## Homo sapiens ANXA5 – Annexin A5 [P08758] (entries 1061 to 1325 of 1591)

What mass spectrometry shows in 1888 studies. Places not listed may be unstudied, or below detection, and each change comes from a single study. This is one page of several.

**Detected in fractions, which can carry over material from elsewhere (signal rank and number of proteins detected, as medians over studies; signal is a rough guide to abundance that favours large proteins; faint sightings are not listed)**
• A549 cells, cytosol; rank 31 of 210 (1 study)
• ASC52telo cells, extracellular vesicles; rank 130 of 3700 (1 study)
• BxPC-3 cells, extracellular vesicles; rank 130 of 3600 (2 studies, 91 to 180)
• SW480 cells, extracellular vesicles; rank 90 of 1600 (2 studies, 72 to 110)
• HEK293 cells, cytosol; rank 100 of 2200 (2 studies, 91 to 120)
• angular gyrus, Sarkosyl-soluble fraction; rank 140 of 4000 (1 study)
• natural killer cells, extracellular vesicles; rank 62 of 700 (1 study)
• cancer-associated fibroblasts, culture medium; rank 110 of 2300 (2 studies, 67 to 160)
• induced pluripotent stem cells, culture medium; rank 93 of 1600 (1 study)
• omentum, extracellular matrix; rank 64 of 730 (1 study)
• IMR-90 cells, lysosomes; rank 86 of 1300 (1 study)
• HCT116 cells, membranes; rank 130 of 3100 (2 studies, 55 to 210)
• stomach, ultrafiltrate below 10 kDa; rank 98 of 1700 (1 study)
• breast fibroblasts, extracellular vesicles; rank 81 of 1100 (1 study)
• substantia nigra, synaptosomes; rank 79 of 1100 (1 study)
• SH-SY5Y cells, extracellular neuromelanin-like granules; rank 110 of 1900 (1 study)
• CD4+ T cells, extracellular vesicles; rank 78 of 1000 (1 study)
• dermis, guanidine-extractable matrix; rank 29 of 140 (1 study)
• OMM2.5 cells, extracellular vesicles; rank 99 of 1600 (1 study)
• kidney machine perfusate, depleted of abundant proteins; rank 61 of 600 (1 study)
• T98G cells, culture medium; rank 53 of 450 (1 study)
• bronchial epithelial cells, mucus; rank 160 of 4000 (1 study)
• HS-5 cells, culture medium; rank 110 of 1900 (1 study)
• nasal epithelial cells, mucus; rank 160 of 4000 (1 study)
• LAPC-4 cells, extracellular vesicles; rank 190 of 5600 (1 study)
• induced pluripotent stem cells, mitochondria-enriched membranes; rank 150 of 3300 (1 study)
• MCF-7 cells, extracellular vesicles; rank 81 of 940 (5 studies, 25 to 510)
• dental pulp stem cells, culture medium; rank 130 of 2300 (1 study)
• mesenchymal stromal cells, extracellular vesicles; rank 120 of 2200 (1 study)
• 786-O cells, extracellular vesicles; rank 71 of 690 (1 study)
• HCT116 cells, extracellular vesicles; rank 96 of 1200 (2 studies, 33 to 160)
• amniotic epithelial cells, culture medium; rank 82 of 890 (1 study)
• H1975 cells, culture medium; rank 70 of 640 (1 study)
• MIHA cells, extracellular vesicles; rank 120 of 1800 (1 study)
• neutrophils, cytosol; rank 93 of 980 (2 studies, 79 to 110)
• KM12L4a cells, culture medium; rank 160 of 2700 (1 study)
• prostate cancer cells, culture medium; rank 180 of 3600 (2 studies, 140 to 230)
• stem cells from human exfoliated deciduous teeth, culture medium; rank 140 of 2100 (1 study)
• K562 cells, extracellular vesicles; rank 130 of 1700 (2 studies, 84 to 180)
• umbilical cord mesenchymal stem cells, extracellular vesicles; rank 36 of 120 (1 study)
• HCT116 cells, cytoplasm; rank 180 of 3000 (2 studies, 160 to 190)
• substantia nigra pars compacta, neuromelanin granules; rank 110 of 1200 (1 study)
• activated naive B cells, cytoplasm; rank 78 of 560 (1 study)
• K562 cells, NP-40-soluble fraction; rank 240 of 5400 (1 study)
• stomach, ultrafiltrate fraction (<10 kDa); rank 68 of 410 (1 study)
• aorta, heparin cation exchange peak; rank 140 of 1900 (1 study)
• ascites, extracellular vesicles; rank 140 of 1600 (2 studies, 50 to 220)
• HEK293 cells, culture medium; rank 170 of 2500 (1 study)
• HepaRG cells, culture medium; rank 87 of 640 (1 study)
• HEK293 cells, extracellular vesicles; rank 95 of 770 (1 study)
• HCT116 cells, culture medium; rank 170 of 2500 (1 study)
• virions (Zaire ebolavirus with Homo sapiens); rank 200 of 3300 (1 study)
• BEAS-2B cells, nucleus; rank 210 of 3600 (1 study)
• frontal cortex, aggregate-depleted supernatant; rank 140 of 1500 (1 study)
• HUVEC, extracellular vesicles (Homo sapiens with Zika virus); rank 90 of 660 (1 study)
• RL95-2 cells, extracellular vesicles; rank 130 of 1400 (1 study)
• NB-EBC1 cells, plasma membrane; rank 250 of 5000 (1 study)
• atherosclerotic plaque, culture medium; rank 78 of 470 (1 study)
• LS1034 cells, culture medium; rank 280 of 5700 (1 study)
• Man-13 embryonic stem cells, culture medium; rank 180 of 2300 (1 study)
• HPDE cells, culture medium; rank 170 of 2000 (1 study)
• vascular smooth muscle cells, extracellular matrix; rank 87 of 480 (1 study)
• frontal cortex, high-speed pellet; rank 130 of 1100 (1 study)
• bronchial epithelial cells, apical secretome; rank 90 of 500 (1 study)
• aortic valve, core matrisome extract; rank 110 of 740 (1 study)
• 3D bone model, culture medium; rank 200 of 2300 (1 study)
• HEK293 cells, mitochondria; rank 270 of 4200 (5 studies, 140 to 1400)
• retinal pigment epithelium, mitochondria-enriched fraction; rank 270 of 4100 (1 study)
• LN-308 cells, culture medium; rank 140 of 1100 (1 study)
• THP-1 macrophages, culture medium; rank 140 of 1100 (2 studies, 130 to 160)
• pancreatic cancer cell lines, nucleus; rank 230 of 2800 (1 study)
• LoVo cells, extracellular vesicles; rank 190 of 2000 (1 study)
• CD4+ T cells, cell surface; rank 88 of 420 (1 study)
• musculoskeletal amyloidoma, Congo red-positive regions; rank 69 of 260 (1 study)
• HCC4011 cells, culture medium; rank 130 of 850 (1 study)
• primary NK cells, extracellular vesicles; rank 180 of 1700 (1 study)
• NGP cells, plasma membrane; rank 330 of 5500 (1 study)
• keratinocytes, culture medium; rank 170 of 1400 (2 studies, 78 to 260)
• cardiac progenitor cells, extracellular vesicles; rank 140 of 960 (2 studies, 99 to 180)
• YTS-1 cells, extracellular vesicles; rank 92 of 410 (1 study)
• urine, extracellular vesicles; rank 150 of 1100 (11 studies, middle half 74 to 220)
• C-33 A cells, cytoplasm; rank 220 of 2300 (1 study)
• MCF7 cells, cytosol; rank 130 of 810 (1 study)
• A549 cells, late endosomes (Homo sapiens with Influenza A virus); rank 400 of 7200 (1 study)
• pancreatic stellate cells, culture medium; rank 220 of 2100 (1 study)
• adipose-derived mesenchymal stromal cells, culture medium; rank 140 of 880 (3 studies, 140 to 180)
• HEK293F cells, cytosol; rank 260 of 2900 (1 study)
• endometrial tumor, extracellular vesicles; rank 150 of 900 (1 study)
• U2OS cells, mitochondria-enriched membranes; rank 310 of 3900 (1 study)
• adipocytes, mitochondria; rank 220 of 2000 (1 study)
• Caco-2 cells, culture medium; rank 220 of 2000 (1 study)
• AMO-1 cells, cell surface; rank 270 of 2800 (2 studies, 100 to 430)
• mesenchymal stem cells, culture medium; rank 160 of 950 (1 study)
• glomerulus, cellular fraction; rank 240 of 2300 (1 study)
• MDA-MB-231 cells, perchloric acid-soluble fraction; rank 120 of 540 (1 study)
• MM.1S cells, cell surface; rank 280 of 2900 (1 study)
• PC-3 cells, membranes; rank 350 of 4600 (1 study)
• cerebrospinal fluid, extracellular vesicles; rank 150 of 880 (2 studies, 3 to 300)
• hippocampus, lysis buffer extract; rank 340 of 4300 (1 study)
• HEK293T cells, extracellular vesicles; rank 250 of 2300 (4 studies, 85 to 400)
• pancreatic cancer cell lines, cell surface; rank 310 of 3600 (1 study)
• NCI-H2081 cells, culture medium; rank 200 of 1400 (1 study)
• bone marrow mesenchymal stromal cells, culture medium; rank 240 of 1900 (1 study)
• naive pluripotent stem cells, chromatin; rank 400 of 5600 (1 study)
• 16HBE14o- cells, microvesicles (Homo sapiens with Mycobacteroides abscessus); rank 360 of 4500 (1 study)
• liver, microsomes; rank 340 of 3800 (1 study)
• SUIT-2 cells, culture medium; rank 240 of 1900 (1 study)
• placenta, culture medium; rank 100 of 360 (1 study)
• MHCC97L cells, culture medium; rank 180 of 1100 (1 study)
• dermal fibroblasts, extracellular matrix; rank 210 of 1400 (1 study)
• HEK293T cells, culture medium; rank 220 of 1600 (1 study)
• placenta, extracellular matrix; rank 180 of 1100 (1 study)
• AsPC-1 cells, culture medium; rank 200 of 1300 (1 study)
• RPE1 cells, DNA-protein cross-links; rank 260 of 2200 (1 study)
• SK-MEL-147 cells, extracellular vesicles; rank 120 of 500 (1 study)
• fetal cortex cerebroids, cellular CHAPS-soluble fraction; rank 300 of 2700 (1 study)
• substantia nigra, neuromelanin granules; rank 240 of 1800 (1 study)
• endothelial cell-pericyte junctions, cell-cell junctions; rank 150 of 630 (1 study)
• gastric mucus, mucus; rank 180 of 970 (1 study)
• MDA-MB-231 cells, cell surface; rank 120 of 450 (1 study)
• iPSC-derived cardiac fibroblast matrix, decellularized extracellular matrix; rank 450 of 5700 (1 study)
• OVCAR-8 cells, cell surface; rank 220 of 1300 (1 study)
• HEK293 cells, polysome fractions 9-10; rank 330 of 2900 (1 study)
• LN-18 cells, culture medium; rank 140 of 510 (1 study)
• A3.01 cells, extracellular vesicles; rank 180 of 770 (1 study)
• H3255 cells, culture medium; rank 180 of 840 (1 study)
• kidney organoids, cellular fraction; rank 410 of 4100 (1 study)
• blood plasma, extracellular vesicles; rank 190 of 830 (4 studies, 110 to 220)
• Huh7 cells, polysomes; rank 220 of 1100 (1 study)
• HEK293T cells, microsomes; rank 520 of 6400 (1 study)
• iPSC-derived cortical neurons, insoluble fraction; rank 370 of 3200 (1 study)
• kidney organoids, extracellular matrix; rank 390 of 3500 (1 study)
• A549 cells, early endosomes (Homo sapiens with Influenza A virus); rank 570 of 7400 (1 study)
• brain microvascular endothelial cells, extracellular vesicles; rank 260 of 1500 (3 studies, 80 to 390)
• HEK293 cells, exported nanoparticle-condensate complexes; rank 340 of 2500 (1 study)
• circulating angiogenic cells, culture medium; rank 230 of 1100 (1 study)
• RKO cells, culture medium; rank 320 of 2200 (1 study)
• 16HBE14o- cells, microvesicles; rank 430 of 3800 (1 study)
• frontal cortex, sarkosyl-insoluble fraction; rank 260 of 1400 (2 studies, 110 to 420)
• HEK293T cells, FUS droplets; rank 340 of 2400 (1 study)
• iPSC-derived motor neurons, synaptosomes; rank 400 of 3300 (1 study)
• saliva, extracellular vesicles; rank 240 of 1100 (1 study)
• U2OS cells, nucleus; rank 390 of 3100 (1 study)
• cingulate gyrus, sarkosyl-insoluble fraction; rank 230 of 1100 (1 study)
• MDA-MB-231 cells, culture medium; rank 380 of 2700 (3 studies, 42 to 400)
• platelets, secretome; rank 320 of 1900 (1 study)
• BxPC-3 cells, extracellular vesicles (Homo sapiens with Rattus norvegicus); rank 230 of 960 (1 study)
• H1299 cells, extracellular vesicles; rank 190 of 640 (1 study)
• liver, RIPA-soluble fraction; rank 360 of 2200 (1 study)
• foreskin fibroblasts, nucleus; rank 510 of 4500 (1 study)
• lung cancer cell lines, culture medium; rank 500 of 4100 (1 study)
• U937 cells, culture medium; rank 360 of 2100 (1 study)
• NCCIT cells, membranes; rank 460 of 3400 (1 study)
• BLaER1 cells, chromatin; rank 550 of 4800 (1 study)
• Jurkat cells, extracellular vesicles; rank 550 of 4600 (1 study)
• THP-1 cells, culture medium; rank 360 of 2000 (1 study)
• WI-26 fibroblasts, culture medium; rank 360 of 2000 (1 study)
• PANC-1 cells, culture medium; rank 390 of 2200 (2 studies, 250 to 540)
• MCF7 cells, nucleus; rank 260 of 980 (1 study)
• bone marrow, extracellular vesicles; rank 260 of 950 (1 study)
• Brodmann area 39 cortex, sarkosyl-insoluble fraction; rank 300 of 1200 (1 study)
• H1299 cells, nuclear inclusions; rank 500 of 3300 (1 study)
• pancreatic cancer cell lines, culture medium; rank 470 of 2900 (2 studies, 210 to 730)
• AGS cells, extracellular vesicles; rank 330 of 1400 (1 study)
• RPE-1 cells, cell-derived extracellular matrix; rank 310 of 1200 (1 study)
• ARPE-19 cells, late endosomes; rank 440 of 2400 (1 study)
• HCT116 cells, nucleus; rank 540 of 3500 (3 studies, 250 to 950)
• SK-OV-3 cells, extracellular vesicles; rank 310 of 1200 (1 study)
• Huh7 cells, culture medium; rank 350 of 1400 (1 study)
• lung, insoluble fraction; rank 350 of 1400 (1 study)
• kidney tubulointerstitium, extracellular matrix-enriched fraction; rank 370 of 1500 (1 study)
• NBL-S cells, plasma membrane; rank 660 of 4800 (1 study)
• brain microvascular endothelial cells, culture medium; rank 390 of 1700 (1 study)
• angular gyrus, sarkosyl-insoluble fraction; rank 830 of 7500 (1 study)
• MHCCLM3 cells, extracellular vesicles; rank 370 of 1500 (1 study)
• MHCC97L cells, extracellular vesicles; rank 380 of 1500 (1 study)
• NCI-H358 tumoroids, extracellular matrix extract; rank 500 of 2500 (1 study)
• liver, low-speed pellet; rank 600 of 3600 (1 study)
• keratinocytes, integrin adhesion complexes; rank 380 of 1500 (1 study)
• JEG-3 cells, extracellular vesicles (Homo sapiens with Zika virus); rank 410 of 1600 (1 study)
• glioblastoma cells, culture medium; rank 500 of 2400 (1 study)
• pancreatic ductal adenocarcinoma cells, secretome; rank 570 of 3100 (1 study)
• U2OS cells, microtubule-enriched residue; rank 560 of 2800 (1 study)
• blood plasma, depleted of abundant proteins; rank 580 of 3000 (3 studies, 320 to 730)
• kidney tubulointerstitium, cellular fraction; rank 470 of 2000 (1 study)
• Expi293F cells, extracellular vesicles; rank 580 of 2900 (1 study)
• lung adenocarcinoma cell lines, membranes; rank 510 of 2200 (1 study)
• ARPE-19 cells, early endosomes; rank 560 of 2600 (1 study)
• KE-37 cells, centrosomes; rank 600 of 3000 (1 study)
• HEK293 cells, nucleoplasm; rank 660 of 3400 (1 study)
• RPE1 cells, chromatin; rank 770 of 4600 (1 study)
• colorectal cancer cell lines, culture medium; rank 730 of 4100 (1 study)
• HT-1197 cells, amyloid fraction; rank 440 of 1500 (1 study)
• SH-SY5Y cells, mitochondria; rank 630 of 3000 (1 study)
• apoptotic bodies, extracellular vesicles; rank 560 of 2200 (1 study)
• K562 cells, lysosomal insoluble fraction; rank 710 of 3600 (1 study)
• SK-N-BE(2)-C cells, plasma membrane; rank 860 of 4900 (1 study)
• HEK293T cells, lysosomes; rank 650 of 2700 (1 study)
• MDA-MB-468 cells, culture medium; rank 620 of 2400 (1 study)
• HD-MB03 cells, nucleus; rank 600 of 2200 (1 study)
• hippocampus, RIPA buffer extract; rank 840 of 4200 (1 study)
• HEK293T cells, mitochondria; rank 730 of 2700 (1 study)
• fetal cortex cerebroids, insoluble extracellular matrix fraction; rank 720 of 2500 (1 study)
• SH-SY5Y cells, plasma membrane; rank 1100 of 4600 (1 study)
• neuroblastoma xenograft, plasma membrane; rank 1100 of 4300 (1 study)
• colorectal cancer organoids, culture medium; rank 1100 of 3700 (1 study)

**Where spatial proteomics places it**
• cytosol; U2OS cells, NCI-H1975 cells, Flp-In 293 cells, HFFF2 cells, HEK293 cells, SGBS adipocytes, SGBS preadipocytes, THP-1 cells, HaCaT cells, CFBE41o- cells
• cytoplasm; MRC-5 cells, fibroblasts, HCT116 cells

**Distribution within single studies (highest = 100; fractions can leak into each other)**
• pleura cancer cell lines 100, kidney cancer cell lines 69, thyroid cancer cells 66, skin cancer cell lines 63, down to esophagus cancer cell lines 16
• BT-549 cells 100, HCC1569 cells 80, HCC70 cells 52, SK-BR-3 cells 50, down to HCC1187 cells 41
• MDA-MB-157 cells 100, BT-20 cells 83, SUM149PT cells 76, HCC38 cells 74, down to MCF7 cells 45
• BT-549 cells 100, MDA-MB-231 cells 94, MDA-MB-453 cells 59, HCC1937 cells 57, down to HCC2157 cells 43
• neural progenitor cells 100, induced pluripotent stem cells 65, cortical neurons 26
• hepatic stellate cells 100, Kupffer cells 41, liver sinusoidal endothelial cells 39, hepatocytes 9
• foreskin fibroblasts 100, embryoid bodies 21, induced pluripotent stem cells 17
• RKO cells 100, HT-29 cells 78, induced pluripotent stem cells 52
• foreskin fibroblasts 100, embryoid bodies 31, embryonic stem cells 30
• foreskin fibroblasts 100, embryoid bodies 31, embryonic stem cells 26
• BT-20 cells 100, T47D cells 8, MCF7 cells 5, MDA-MB-415 cells 4, down to HCC1937 cells 3
• dermal fibroblasts extracellular vesicles 100, adipose-derived mesenchymal stromal cells extracellular vesicles 60, adipose-derived mesenchymal stromal cells culture medium 1, dermal fibroblasts culture medium 1
• Mono-Mac-6 cells 100, SKM-1 cells 88, SET-2 cells 86, THP-1 cells 85, down to ML-2 cells 1
• SH-4 cells 100, G-361 cells 79, SK-MEL-1 cells 44, A375 cells 43, down to SK-MEL-3 cells 7
• TALL-104 cells 100, COG-LL-402h cells 79, CCRF-HSB-2 cells 77, COG-LL-356h cells 69, down to COG-LL-394h cells 5
• MDA-MB-231 cells extracellular vesicles 100, MCF7 cells extracellular vesicles 48, ZR-75 cells extracellular vesicles 47, MDA-MB-453 cells extracellular vesicles 18
• COR-L24 cells 100, SU.86.86 cells 100, TT cells 84, KYSE-270 cells 44
• Hs 766T cells 100, AsPC-1 cells 68, MIA PaCa-2 cells 17, PL45 cells 16
• foreskin fibroblasts 100, 2102Ep cells 23, embryonic stem cells 21
• medial ganglionic eminence 100, lateral ganglionic eminence 94, spinal cord 89, dorsal subventricular zone 81, down to cerebral cortex 21
• HFE cells 100, MKN cells 68, NUGC cells 23
• HUVEC 100, iPSC-derived endothelial cells 89, induced pluripotent stem cells 19
• fractions of trophectoderm stem cells: extracellular vesicles 100, whole 41, nanovesicles 1
• SK-N-AS cells 100, CAL-33 cells 65, HEK293T cells 28, Jurkat cells 5
• skull 100, vertebra 71, pelvis 49
• adipocytes 100, white adipose tissue 53, stromal vascular fraction 32
• RPE1 cells 100, U2OS cells 73, HCT116 cells 41, HEK293T cells 32
• SNU-387 cells 100, SNU-182 cells 81, Huh7 cells 56, HepG2 cells 47, down to HuH-1 cells 22
• SK-MEL-2 cells 100, LPS141 cells 59, NCI-H1975 cells 34, SK-MEL-147 cells 28, down to Jurkat cells 4
• U266 cells extracellular vesicles 100, MM.1S cells extracellular vesicles 71, H929 cells extracellular vesicles 14
• cancer-associated fibroblasts culture medium 100, lung cancer cell lines culture medium 45, pancreatic cancer cell lines culture medium 34, colorectal cancer cell lines culture medium 30
• SW1990 cells 100, PANC-1 cells 40, AsPC-1 cells 27, HPAC cells 25, down to MIA PaCa-2 cells 9
• HepG2 cells 100, RKO cells 79, GAMG cells 57, U2OS cells 44, down to Jurkat cells 4
• SNU-387 cells 100, SNU-182 cells 81, PH5CH-LTm cells 60, Huh7 cells 56, down to HuH-1 cells 22
• NCI-H23 cells culture medium 100, NCI-H1975 cells culture medium 62, NCI-H1437 cells culture medium 42
• pancreatic stellate cells 100, PANC-1 and stellate cell co-culture 45, PANC-1 cells 29
• IGROV1 cells 100, KURAMOCHI cells 89, SK-OV-3 cells 72, ES-2 cells 56, down to A2780 cells 23
• gastric tumor stroma 100, gastric tumor tissue 46, gastric tumor tissue immune cells 34
• fractions of neural stem cells: cytosol 100, whole 99, nucleus 33
• NOMO-1 cells 100, MOLM-16 cells 69, K562 cells 46
• fractions of aorta: whole extract 100, anion exchange late peak 84, heparin cation exchange peak 35

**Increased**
• PeS-9 (4 µM, 48 h) vs DMSO vehicle [human 22Rv1 prostate cancer cells]: 2.1× (n=3)
• quiescent (G0) vs cycling (G1) [human acute myeloid leukemia cells sorted by cell-cycle state]: 2.4× (n=3)
• osteogenic induction for 14 days vs growth medium (day 0), mock control cells [human ASC/TERT1 adipose-derived mesenchymal stem cells carrying an empty vector]: 1.6× (n=3)
• osteogenic induction for 14 days vs growth medium (day 0), control shRNA cells [human ASC/TERT1 adipose-derived mesenchymal stem cells carrying a control shRNA vector]: 1.6× (n=3)
• 24 h after induction vs uninduced, both DMSO vehicle [chromatin fraction of human BLaER1 cells]: 1.7× (n=3)
• c9+FTLD-TDP vs healthy control [brain tissue from human donors]: 1.7× (n=10)
• COPD patients vs healthy controls [extracellular vesicles isolated by size-exclusion chromatography from bronchoalveolar lavage fluid of adults]: 2× (n=11)
• BT-549 triple-negative breast cancer cells vs non-tumorigenic MCF-10A cells [human BT-549 breast cancer cells vs human MCF-10A breast epithelial cells]: 1.8× (n=9)
• RS-35d (20 µM, 24 h) vs DMSO vehicle [human BxPC-3 pancreatic ductal adenocarcinoma cells]: 2.2× (n=3)
• SARS-CoV-2 infection (24 h) vs mock [human Calu-3 cells]: 2.5× (n=3)
• TWS119 (7 µmol/L) vs DMSO [chronically stimulated human primary CD8+ T cells expanded in culture]: 2× (n=3)
• day 120 vs day 0 of differentiation [human cerebral organoids derived from stem cells]: 1.6× (n=4)
• colorectal cancer vs adenoma [colorectal carcinoma tissue vs colorectal adenoma tissue]: 1.6× (n=30)
• Torin vs DMSO [cultured human cells (FamC set)]: 1.3× (n=4)
• STM METTL3 inhibitor vs DMSO [cultured human cells]: 1.3× (n=4)
• orthochromatic stage vs polychromatophilic stage [FACS-sorted erythroid cells from in vitro differentiation of human CD34+ hematopoietic stem and progenitor cells]: 2.3× (n=4)